**KIF3A, Kinesin-like protein, Bos taurus**

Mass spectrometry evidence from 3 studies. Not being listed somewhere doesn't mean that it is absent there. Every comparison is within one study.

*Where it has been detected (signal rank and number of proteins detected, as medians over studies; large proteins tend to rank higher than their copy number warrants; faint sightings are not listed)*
kidney; no. 2100 of 5200 (1 study)
arcuate nucleus; no. 2400 of 4300 (1 study)
anterior pituitary; no. 2600 of 3800 (1 study)